ASF1 anti-silencing function 1 homolog B (S. cerevisiae) (Asf1b) in Rattus norvegicus [B0BN69]

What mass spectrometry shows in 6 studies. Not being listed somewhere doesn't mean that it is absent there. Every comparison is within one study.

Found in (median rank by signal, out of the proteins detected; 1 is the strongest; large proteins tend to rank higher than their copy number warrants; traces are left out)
- astrocytes; no. 1700 of 3700 (1 study)
- thymus; no. 2100 of 3800 (1 study)
- PC12 cells; no. 2400 of 3900 (1 study)
- testis; no. 3700 of 5600 (1 study)

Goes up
- 24 h after oleic acid vs before treatment — lung tissue of rats — 2.3x (n=3)

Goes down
- 1 day of differentiation vs undifferentiated myoblasts — membrane-enriched fraction of rat L6 myoblast cell line differentiated into myotubes — 1.6x (n=3)
- 3 days of differentiation vs undifferentiated myoblasts — membrane-enriched fraction of rat L6 myoblast cell line differentiated into myotubes — 2.3x (n=3)
- 7-day myotubes vs undifferentiated myoblasts — membrane-enriched fraction of rat L6 myoblast cell line differentiated into myotubes — 2.9x (n=3)